# Adap2, Arf-GAP with dual PH domain-containing protein 2 in Mus musculus

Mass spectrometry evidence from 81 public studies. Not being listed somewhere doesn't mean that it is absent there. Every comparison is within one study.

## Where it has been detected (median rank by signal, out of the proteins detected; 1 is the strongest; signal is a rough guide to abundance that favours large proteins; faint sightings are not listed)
* microglia — no. 1200 of 6100 (8 studies, middle half 1100 to 2900)
* cultured microglia — no. 1600 of 7000 (1 study)
* splenic red pulp macrophages — no. 1700 of 6400 (1 study)
* dorsal root ganglion macrophages — no. 1000 of 1900 (1 study)
* preosteoclasts — no. 2000 of 5600 (1 study)
* spinal cord macrophages — no. 2600 of 8400 (1 study)
* visceral adipose tissue — no. 2800 of 8700 (1 study)
* inhibitory forebrain neurons — no. 2000 of 3800 (1 study)
* glomerulus — no. 2800 of 7200 (2 studies, 2600 to 3100)
* subcutaneous adipose tissue — no. 3100 of 8700 (1 study)
* gonadal white adipocytes — no. 3200 of 7600 (1 study)
* kidney tubules — no. 2900 of 6100 (2 studies)
* cortical GFP-negative cells — no. 2600 of 4700 (1 study)
* spleen — no. 3500 of 8200 (6 studies, 2400 to 5700)
* spinal cord — no. 3000 of 5400 (2 studies, 2200 to 3700)
* epididymal white adipose tissue — no. 3000 of 5500 (2 studies, 2400 to 3600)
* bone marrow-derived macrophages — no. 3300 of 6300 (5 studies, 1800 to 4000)
* liver — no. 3400 of 6100 (30 studies, middle half 2900 to 3900)
* striatum — no. 3800 of 6700 (2 studies, 2800 to 4700)
* forebrain — no. 4400 of 7600 (1 study)
* brown adipose tissue — no. 4300 of 7000 (2 studies, 3500 to 5200)
* kidney — no. 4300 of 6700 (7 studies, 2600 to 4700)
* lung — no. 5000 of 9100 (3 studies, 4300 to 5500)
* gonadal adipose tissue — no. 4300 of 6400 (1 study)
* bone marrow — no. 4900 of 7600 (2 studies, 4000 to 5900)

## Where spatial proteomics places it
* nucleus (UniProt gives cytoplasm and cell membrane) — liver

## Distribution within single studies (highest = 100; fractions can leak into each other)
* microglia 100, cultured microglia 43
* kidney 100, liver 60, brain 33

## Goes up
* LPS (24 h) vs untreated, wild type — bone marrow-derived macrophages from mice — 3.4× (n=3)
* 8 weeks high-fat diet vs 8 weeks regular chow — epididymal visceral white adipose tissue of mice — 3× (n=5)
* 4 weeks high-fat diet then 4 weeks chow vs 8 weeks regular chow — epididymal visceral white adipose tissue of mice — 2.8× (n=5)
* HCC recurrence vs no recurrence — distant normal liver tissue of mice with hepatocellular carcinoma — 2.6× (n=7)
* Neisseria OMVs (50 µg/mL, 24 h) vs PBS — mouse macrophages in culture — 1.7× (n=3)
* LPS (100 ng/ml, 24 h) vs untrained — macrophages differentiated in culture from mouse Hoxb8 progenitors with M-CSF — 2.2× (n=4)
* poly(I:C) (10 µg/ml, 24 h) vs untrained — macrophages differentiated in culture from mouse Hoxb8 progenitors with M-CSF — 2.6× (n=4)
* 4 weeks vs 1 week of age — spleen of C57BL/6J mice — 2× (n=10)

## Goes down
* methyl beta-cyclodextrin (24 h) vs vehicle — membrane fraction of bone marrow cells from INR leukemic mice cultured ex vivo — 1.7× (n=3)
* CCl4 vs olive oil control — liver of male C57BL/6 mice — 1.4× (n=3)
* liver-specific Lonp1 knockout vs wild type — liver of mice — 1.7× (n=3)
* APP NL-G-F knock-in vs wild type, 6 months old — CD11b-positive microglia isolated from cerebrum of mice — 1.6× (n=3)
* APP NL-G-F knock-in vs wild type, 12 months old — CD11b-positive microglia isolated from cerebrum of mice — 2.9× (n=3)

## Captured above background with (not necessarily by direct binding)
* APEX2-CDK3 proximity labeling vs control AAV — biotin-phenol proximity-labeled streptavidin pull-downs from AAV-infected primary mouse cortical neurons — 3.4× (n=3)

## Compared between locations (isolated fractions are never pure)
* kidney vs brain — Mus musculus — 3× higher (n=2)